Homo sapiens SKAP1, Src kinase-associated phosphoprotein 1

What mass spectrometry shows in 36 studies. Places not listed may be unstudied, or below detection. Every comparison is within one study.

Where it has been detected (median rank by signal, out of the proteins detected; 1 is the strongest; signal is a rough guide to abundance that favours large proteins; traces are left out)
- memory T cells  rank 670 of 5500 (1 study)
- naive T cells  rank 670 of 5400 (1 study)
- CD4+CCR6+ T cells  rank 1000 of 5000 (1 study)
- CD8+ T cells  rank 830 of 2400 (2 studies, 560 to 1100)
- conventional CD4+ T cells  rank 980 of 3000 (1 study)
- CD3+ T cells  rank 1100 of 3100 (1 study)
- umbilical cord blood  rank 900 of 2200 (1 study)
- regulatory T cells  rank 1100 of 3100 (1 study)
- peripheral blood mononuclear cells  rank 1800 of 6100 (4 studies, 890 to 1900)
- CD8+ T cell clones  rank 1200 of 2800 (1 study)
- CD4+ T cells  rank 2100 of 7700 (3 studies, 900 to 4900)
- thymus  rank 1500 of 3100 (1 study)
- T cells  rank 1900 of 3900 (6 studies, 480 to 2700)
- induced regulatory T cells  rank 1800 of 3500 (1 study)
- activated CD4+ T cells  rank 1900 of 3400 (1 study)
- CD4+ CAR-T cells  rank 2700 of 5100 (1 study)
- Jurkat cells  rank 3000 of 6500 (9 studies, middle half 2900 to 4100)
- CD8+ CAR-T cells  rank 3200 of 6400 (1 study)
- tonsil  rank 3100 of 5000 (1 study)
- colorectal tumor  rank 6300 of 10000 (1 study)

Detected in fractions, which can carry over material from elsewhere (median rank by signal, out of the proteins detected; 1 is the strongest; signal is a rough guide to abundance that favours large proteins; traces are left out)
- Jurkat cells, extracellular vesicles  rank 630 of 4600 (1 study)

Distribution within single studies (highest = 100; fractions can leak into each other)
- TALL-104 cells 100, COG-LL-317 cells 98, P12-ICHIKAWA cells 81, MOLT-17 cells 73, down to COG-LL-402h cells 5
- Jurkat cells 100

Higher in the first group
- triple-negative breast tumor vs matched adjacent non-tumor tissue [surgically resected breast tissue from patients with triple-negative breast cancer]: 4.2-fold (n=9)
- 14 days on 2D polystyrene vs day 0 [CD34-positive hematopoietic stem cells from mobilized peripheral blood of healthy donors, expanded in vitro]: 4.2-fold (n=4)
- 14 days on 3D PDMS scaffolds vs day 0 [CD34-positive hematopoietic stem cells from mobilized peripheral blood of healthy donors, expanded in vitro]: 3.9-fold (n=4)

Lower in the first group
- stimulation (anti-CD3/CD28, IL-12, IL-18, 18 h) vs IL-2 only [IL-2 expanded human MAIT cells isolated from blood and cultured]: 1.6-fold (n=4)
- chronic vs acute stimulation at day 6 [in vitro stimulated primary human T cells]: 5.5-fold (n=3)
- chronic vs acute stimulation at day 8 [in vitro stimulated primary human T cells]: 6.7-fold (n=3)

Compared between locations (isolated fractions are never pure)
- MAIT cells vs non-MAIT CD3+ T cells [FACS-sorted T cell populations from peripheral blood of healthy adult volunteers]: 3.5-fold lower (n=3)
- MAIT cells vs non-MAIT CD8+ T cells [FACS-sorted T cell populations from peripheral blood of healthy adult volunteers]: 2.1-fold lower (n=3)
- nucleus vs cytosol, resting cells [Homo sapiens CD4+ T cells]: 2.6-fold lower (n=3)
- membrane/organelle fraction vs cytosol, resting cells [Homo sapiens CD4+ T cells]: 1.4-fold lower (n=3)
- 100,000 g pellet vs 10,000 g pellet [extracellular vesicles from conditioned medium of human Jurkat cells]: 1.5-fold higher (n=3)
- monocytes vs CD8+ T cells [Homo sapiens]: quantified only in CD8 T cells (n=4)